UBP2, Ubiquitin carboxyl-terminal hydrolase 2, Saccharomyces cerevisiae [Q01476]

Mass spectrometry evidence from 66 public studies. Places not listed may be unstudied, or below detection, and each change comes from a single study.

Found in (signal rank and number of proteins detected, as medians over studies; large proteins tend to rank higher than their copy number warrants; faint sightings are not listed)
- cultured cells — rank 1200 of 3400 (60 studies, middle half 870 to 1600)
- meiotic cells — rank 1200 of 2600 (1 study)

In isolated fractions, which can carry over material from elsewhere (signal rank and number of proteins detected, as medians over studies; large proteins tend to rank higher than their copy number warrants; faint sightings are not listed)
- cultured cells, cytosol — rank 780 of 2600 (1 study)

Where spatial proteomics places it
- cytosol — yeast cells

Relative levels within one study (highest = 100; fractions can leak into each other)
- fractions of cultured cells: whole 100, ER membranes, Rtn1 immunoisolation 54, crude membranes 48, carbonate-washed membranes 44
- fractions of cultured cells: cytosol 100, 12,000 g pellet 30, 6,000 g pellet 27, 24,000 g pellet 27, down to 78,000 g pellet 6

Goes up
- Saccharomyces cerevisiae chemostat cultures at dilution rate 0.2 per hour; nitrogen limitation (C/N 50) vs carbon limitation: 1.4x (n=2)
- chromatin fraction of alpha-factor G1-arrested Saccharomyces cerevisiae cells; Zeocin vs untreated, in wild-type cells: 1.3x (n=3)
- Saccharomyces cerevisiae cells; 37 °C for 60 min vs 25 °C, Hsf1-depleted Msn2/4-deleted cells: 3.6x (n=3)
- Saccharomyces cerevisiae cells; Hsf1 depletion with Msn2/Msn4 deletion vs wild type, at 37 °C for 60 min: 2.2x (n=3)

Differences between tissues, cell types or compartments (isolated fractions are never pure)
- Saccharomyces cerevisiae cells expressing Rtn1 bait grown in SCD complete medium; Rtn1-isolated ER membranes vs whole cell lysate: 1.3x lower (n=3)

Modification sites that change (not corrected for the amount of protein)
- S907 phosphorylation (Q01476): Saccharomyces cerevisiae cells grown in SD medium; 8 days of starvation vs exponential growth, both untreated: 3.3x lower (n=3)
- S907 phosphorylation (Q01476): Saccharomyces cerevisiae BY4741 cells; starvation vs exponential growth: 2.9x lower (n=2)
- S917 phosphorylation (Q01476): Saccharomyces cerevisiae BY4741 cells; starvation vs exponential growth: quantified only in Exponential (n=2)